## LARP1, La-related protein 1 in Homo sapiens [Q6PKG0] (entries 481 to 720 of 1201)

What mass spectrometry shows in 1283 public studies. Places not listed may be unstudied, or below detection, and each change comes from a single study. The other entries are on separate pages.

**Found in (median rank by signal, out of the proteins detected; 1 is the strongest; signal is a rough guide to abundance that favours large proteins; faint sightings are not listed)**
- 92-1 cells	#1100 of 2900 (1 study)
- SCaBER cells	#1500 of 5400 (1 study)
- HFF-1 cells (Homo sapiens with Monkeypox virus)	#1100 of 3000 (1 study)
- NCI-H838 cells	#1100 of 3100 (1 study)
- neuroepithelial stem cells	#1100 of 3200 (1 study)
- BT40 cells	#1400 of 4600 (1 study)
- internal thoracic artery endothelial cells	#1100 of 3000 (1 study)
- KGN cells	#1300 of 4100 (3 studies, 1100 to 1600)
- iPSC-derived endothelial cells	#1600 of 6700 (1 study)
- meibomian gland carcinoma cells	#1200 of 3800 (1 study)
- substantia nigra	#1400 of 5000 (2 studies, 960 to 1900)
- naive T cells	#1500 of 5400 (1 study)
- intestinal epithelial cell monolayers	#1500 of 5500 (1 study)
- HPAF-II cells	#1100 of 2700 (3 studies, 870 to 1500)
- RT-112 cells	#1000 of 2600 (2 studies, 740 to 1300)
- cortical plate	#1000 of 2600 (1 study)
- iPSC-derived cardioids	#1400 of 4600 (1 study)
- SUIT-2 cells	#1000 of 2500 (1 study)
- induced regulatory T cells	#1200 of 3500 (1 study)
- iPSC-derived microglia	#1700 of 6700 (2 studies, 850 to 2500)
- stem cell-derived islets	#1400 of 4700 (1 study)
- oocytes	#900 of 1900 (1 study)
- exocrine pancreas parenchyma	#1000 of 2500 (1 study)
- SK-N-SH cells	#1200 of 3300 (1 study)
- DKFZ-BT40 cells	#1600 of 5600 (1 study)
- BEAS-2B cells	#1500 of 5200 (2 studies, 1200 to 1800)
- SGBS preadipocytes	#1100 of 2600 (1 study)
- breast tumor	#1300 of 4100 (7 studies, 310 to 2000)
- peripheral blood mononuclear cells	#1600 of 6100 (4 studies, 1100 to 3400)
- conventional CD4+ T cells	#1100 of 3000 (1 study)
- lung microvascular endothelial cells	#1400 of 4600 (1 study)
- soleus muscle	#1400 of 4700 (2 studies, 590 to 2300)
- SK-N-SH cells (Homo sapiens with West Nile virus)	#1200 of 3200 (1 study)
- pancreatic tumor	#1900 of 8200 (2 studies, 1700 to 2100)
- gingival fibroblasts (Homo sapiens with Human alphaherpesvirus 1)	#1500 of 5200 (1 study)
- KYSE-270 cells	#1900 of 8300 (1 study)
- OV231 cells	#1800 of 7200 (1 study)
- PeTa cells	#1300 of 3700 (1 study)
- SupT1 cells	#1000 of 2300 (1 study)
- myoblasts (Homo sapiens with Zika virus)	#1200 of 3300 (1 study)
- A431 cells	#1900 of 8000 (2 studies, 1500 to 2300)
- hCMEC/D3 cells	#1600 of 5500 (2 studies, 1300 to 1900)
- astrocytes	#1500 of 4800 (2 studies, 1400 to 1600)
- differentiated neurons	#1200 of 3200 (1 study)
- keratinocytes	#1400 of 4100 (6 studies, 890 to 2300)
- Tig120 fibroblasts	#1300 of 3500 (1 study)
- memory T cells	#1600 of 5500 (1 study)
- NLF cells	#1300 of 3600 (1 study)
- SCC-25 cells	#1200 of 3300 (1 study)
- pancreatic β-like cell spheroids	#1100 of 2400 (1 study)
- dental pulp stem cells	#1400 of 4400 (1 study)
- DKFZ-BT66 cells	#1700 of 5700 (1 study)
- iPSC-derived astrocytes	#1800 of 6800 (4 studies, 1100 to 2400)
- SK-N-SH cells (Homo sapiens with Japanese encephalitis virus)	#1200 of 3200 (1 study)
- cerebral cortex	#1600 of 5500 (5 studies, 1200 to 3200)
- endothelial colony forming cells	#2000 of 8300 (1 study)
- H292 cells	#910 of 1700 (1 study)
- Capan-2 cells	#1300 of 3700 (2 studies, 1200 to 1500)
- articular chondrocytes	#1900 of 7200 (1 study)
- cortical neurons	#1000 of 2200 (1 study)
- HGEK-16 gingival keratinocytes (Homo sapiens with Aggregatibacter actinomycetemcomitans)	#1300 of 3300 (1 study)
- CD3+ T cells	#1300 of 3100 (1 study)
- SiHa cells	#860 of 1400 (1 study)
- dorsolateral prefrontal cortex	#1200 of 2800 (1 study)
- liver spheroids	#1700 of 5900 (1 study)
- hepatic progenitor cells	#1300 of 3400 (1 study)
- HFFF-TERT fibroblasts (Homo sapiens with human cytomegalovirus)	#1700 of 5800 (1 study)
- nasal mucosa	#1400 of 4000 (1 study)
- NCM460 cells	#840 of 1300 (1 study)
- ovarian tumor	#2000 of 7300 (3 studies, 1100 to 2000)
- heart left ventricle	#1500 of 4300 (4 studies, 660 to 2400)
- neural stem cell spheroids	#1200 of 2600 (1 study)
- NCI-H23 cells	#1800 of 6100 (2 studies, 1700 to 1900)
- myoblasts	#1200 of 2700 (2 studies)
- diffuse intrinsic pontine glioma cells	#1200 of 2600 (1 study)
- monocytes	#1300 of 3100 (2 studies, 1000 to 1600)
- skin tumor	#1900 of 6500 (1 study)
- melanoma tumor	#1200 of 2700 (1 study)
- Purkinje cells	#1400 of 3400 (1 study)
- HSC-6 cells	#1300 of 3200 (1 study)
- mobilized peripheral blood CD34+ cells	#2100 of 8300 (1 study)
- iPSC-derived dopaminergic neurons	#2200 of 8800 (1 study)
- craniopharyngioma	#1400 of 3600 (1 study)
- colon goblet cells	#2000 of 6800 (1 study)
- primary hepatocytes	#1700 of 5400 (2 studies, 1600 to 1900)
- NUGC cells	#1100 of 2200 (1 study)
- differentiated neural progenitor cells	#1800 of 5900 (1 study)
- PL45 cells	#1200 of 2500 (1 study)
- VL-17A cells	#1900 of 6100 (1 study)
- HPDE cells	#1200 of 2500 (1 study)
- regulatory T cells	#1300 of 3100 (1 study)
- pancreatic duct-like organoids	#1700 of 5200 (2 studies, 1500 to 2000)
- CHLA-266 cells	#1300 of 2700 (1 study)
- neurons	#1800 of 5800 (1 study)
- MKN45 cells	#1200 of 2400 (1 study)
- leukemic stem/progenitor cells	#2200 of 7800 (1 study)
- colon cancer cells	#1900 of 6100 (1 study)
- paraganglioma	#1400 of 3500 (1 study)
- colorectal adenoma	#1800 of 5200 (2 studies, 1600 to 2000)
- MUTZ-3 cells	#1600 of 4200 (1 study)
- cartilage chondrocytes	#1400 of 3100 (1 study)
- lung	#2100 of 7300 (4 studies, 900 to 3000)
- kidney cortex	#2000 of 6200 (1 study)
- double-positive cells	#1900 of 5800 (1 study)
- SU-DIPGXIII cells	#1300 of 2600 (1 study)
- glioblastoma tumor	#1400 of 3100 (1 study)
- HFE145 cells	#1200 of 2400 (1 study)
- telencephalic organoids	#1900 of 5900 (1 study)
- SW1710 cells	#1300 of 2500 (1 study)
- podocytes	#1300 of 2700 (2 studies, 680 to 1900)
- iPSC-derived midbrain dopaminergic neurons	#2100 of 6800 (2 studies, 1300 to 2900)
- cervical squamous cell carcinoma cells	#2000 of 6300 (1 study)
- skeletal muscle myotubes	#1500 of 3400 (2 studies, 1200 to 1800)
- bone marrow leukemic blasts	#1200 of 2200 (1 study)
- stratum corneum	#1500 of 3500 (1 study)
- olfactory neuroepithelial cells	#1400 of 2900 (1 study)
- HepAD38 cells	#1700 of 4400 (1 study)
- KMS-34 cells	#1800 of 4700 (1 study)
- WM-266-4 cells	#1300 of 2500 (1 study)
- kidney organoids	#1600 of 3800 (2 studies, 1500 to 1800)
- adrenal gland	#2200 of 6900 (2 studies, 1800 to 2600)
- pancreatic stroma	#1900 of 5300 (1 study)
- amygdala	#1100 of 1700 (1 study)
- liver metastasis	#2200 of 7000 (1 study)
- CD8+ T cells	#1300 of 2600 (3 studies, 1200 to 1500)
- PC-3 and PC-3M cells	#1400 of 2600 (1 study)
- metastatic tumor	#1200 of 2100 (1 study)
- ventricular zone	#1300 of 2600 (1 study)
- peripheral blood leukocytes	#1700 of 4100 (1 study)
- cardiac organoids	#1900 of 5000 (2 studies, 1700 to 2000)
- kidney	#1800 of 4500 (3 studies, 1700 to 2800)
- QH cells	#1600 of 3500 (1 study)
- Hs 766T cells	#1400 of 2700 (1 study)
- iPSC-derived cardiomyocytes	#1800 of 4600 (6 studies, 890 to 2900)
- cardiac fibroblasts	#1500 of 3200 (2 studies, 1400 to 1600)
- frontal lobe	#1500 of 3000 (1 study)
- glioblastoma stem cells	#1500 of 2900 (2 studies, 1300 to 1700)
- bone marrow stromal stem cells	#1600 of 3700 (1 study)
- NCI-H292 cells	#1200 of 2000 (1 study)
- thymus	#1500 of 3100 (1 study)
- granulosa cells	#1800 of 4600 (3 studies, 1400 to 1900)
- low-grade serous ovarian cancer cells	#1600 of 3400 (1 study)
- colorectal tumor	#2000 of 5100 (4 studies, 1300 to 2500)
- HFE cells	#1100 of 1700 (1 study)
- CFPAC-1 cells	#1300 of 2300 (1 study)
- monocyte-derived macrophages	#2100 of 5800 (5 studies, 1600 to 3500)
- SW48 cells	#1600 of 3400 (1 study)
- transplanted colon organoids	#1900 of 4700 (1 study)
- oral squamous cell carcinoma tissue	#1200 of 1700 (1 study)
- right atrium	#2100 of 5200 (2 studies, 1700 to 2500)
- adrenal medulla	#1400 of 2400 (1 study)
- MDA-MB-415 cells	#1800 of 4000 (1 study)
- thyroid gland	#1800 of 4100 (2 studies, 1500 to 2200)
- interventricular septum	#2100 of 5400 (1 study)
- skin-derived mast cells	#1800 of 4100 (1 study)
- ReN-derived astrocytes	#1400 of 2300 (1 study)
- frontal cortex	#1800 of 3700 (3 studies, 1200 to 2500)
- subcutaneous adipose tissue	#2000 of 4800 (2 studies, 1900 to 2200)
- RH36 cells	#1900 of 4300 (1 study)
- hTERT-BJ-5ta fibroblasts	#1400 of 2300 (1 study)
- AML blasts	#2200 of 5800 (2 studies, 1600 to 2900)
- germinal vesicle oocytes	#2300 of 6000 (1 study)
- OMM2.3 cells	#1700 of 3300 (1 study)
- breast	#2400 of 6600 (2 studies, 890 to 3900)
- skin	#1900 of 4100 (6 studies, 1800 to 3000)
- adipocytes	#1800 of 3700 (2 studies, 1500 to 2200)
- vertebra	#2300 of 5700 (1 study)
- intermediate monocytes	#1900 of 4100 (1 study)
- LN-229 cells	#1600 of 2900 (1 study)
- myocardium	#2300 of 6000 (1 study)
- rectal cancer	#1900 of 4000 (1 study)
- macrophages	#1800 of 3600 (2 studies, 1600 to 2100)
- iPSC-derived macrophages	#2000 of 4500 (4 studies, 1600 to 4000)
- HK-2 cells	#2100 of 4600 (2 studies, 1700 to 2500)
- NUGC-4 cells	#1500 of 2300 (1 study)
- kidney tubules	#2200 of 5000 (1 study)
- thyroid	#1400 of 1900 (1 study)
- coronary artery smooth muscle cells	#1900 of 3600 (2 studies, 1600 to 2100)
- LN-18 cells	#1500 of 2300 (1 study)
- pelvis	#2300 of 5400 (1 study)
- lung tumor	#2100 of 4700 (5 studies, 1500 to 4000)
- vertebra bone marrow	#2300 of 5400 (1 study)
- nasal epithelium ALI culture (Homo sapiens with Severe acute respiratory syndrome coronavirus 2)	#2100 of 4300 (1 study)
- esophageal epithelium	#1600 of 2500 (1 study)
- HCC1937 cells	#2000 of 4100 (1 study)
- triple-negative breast cancer cells	#1500 of 2300 (1 study)
- honeycomb cyst airway	#1900 of 3500 (1 study)
- ascending colon	#1500 of 2300 (1 study)
- nasal epithelium ALI culture	#2100 of 4300 (1 study)
- myotubes	#2200 of 4800 (1 study)
- epidermis	#1600 of 2600 (1 study)
- mature monocyte-derived dendritic cells (Homo sapiens with human herpesvirus 2)	#2000 of 3800 (1 study)
- HMEC-1 cells	#1900 of 3300 (1 study)
- umbilical cord blood	#1500 of 2200 (1 study)
- tonsil	#2300 of 5000 (1 study)
- colon	#2200 of 4400 (5 studies, 1500 to 3000)
- mammary xenograft tumor (Homo sapiens with Mus musculus)	#2900 of 8100 (1 study)
- epidermis of skin equivalent	#2000 of 3700 (1 study)
- Caki-1 cells	#1500 of 2200 (1 study)
- blood platelets	#2000 of 3700 (2 studies)
- IMR-90 cells	#2800 of 7500 (1 study)
- 2-cell embryo	#2600 of 6100 (1 study)
- lung adenocarcinoma cells	#2800 of 7100 (2 studies, 1400 to 4200)
- monocyte-derived mature dendritic cells (Homo sapiens with Human alphaherpesvirus 2)	#2100 of 3900 (1 study)
- cardiac microtissues	#1800 of 2800 (1 study)
- proximal tubular epithelial cells	#2700 of 6400 (1 study)
- patient-derived glioblastoma cells	#2100 of 4100 (1 study)
- monocyte-derived mature dendritic cells	#2100 of 3900 (1 study)
- motor cortex	#1900 of 3000 (1 study)
- blood	#2000 of 3400 (1 study)
- HBLAK cells	#1700 of 2400 (1 study)
- PEO1 cells	#2700 of 6300 (1 study)
- Huh-7 Lunet cells	#1800 of 2700 (1 study)
- hepatocytes	#2200 of 4100 (5 studies, 2100 to 2800)
- CD4+CCR6+ T cells	#2400 of 5000 (1 study)
- skeletal muscle	#2200 of 4200 (5 studies, 610 to 2800)
- liver	#2400 of 4800 (16 studies, middle half 2200 to 2900)
- jejunal enteroids	#2800 of 6700 (1 study)
- left ventricle myocardium	#1800 of 2800 (1 study)
- temporal lobe	#2100 of 3800 (1 study)
- brainstem	#2200 of 4000 (1 study)
- colon mucosa	#2200 of 4200 (3 studies, 2000 to 2800)
- brainstem organoids	#1900 of 3000 (1 study)
- left atrium	#2500 of 5300 (1 study)
- microglia	#3000 of 7200 (1 study)
- mature monocyte-derived dendritic cells	#2200 of 3800 (1 study)
- urinary bladder	#2400 of 4600 (1 study)
- hepatocyte-like cells	#2000 of 3300 (1 study)
- brown adipocytes	#2000 of 3100 (1 study)
- iPSC-derived podocytes	#2100 of 3400 (1 study)
- monocyte-derived mature dendritic cells (Homo sapiens with Human alphaherpesvirus 1)	#2300 of 3900 (1 study)
- skull	#2600 of 5100 (1 study)
- tear fluid	#2100 of 3200 (2 studies, 2000 to 2100)
- mature monocyte-derived dendritic cells (Homo sapiens with human herpesvirus 1)	#2200 of 3800 (1 study)
- neutrophils	#2000 of 3000 (3 studies, 1900 to 3400)
- cerebellum	#2200 of 3500 (2 studies, 2000 to 2400)
- glioblastoma primary cells	#2100 of 3200 (1 study)
- stem cell-derived cardiomyocyte aggregates	#2400 of 4000 (1 study)
- THP-1 cells (Homo sapiens with Mycobacterium marinum)	#2100 of 3100 (1 study)
- 3D bone model	#2200 of 3300 (1 study)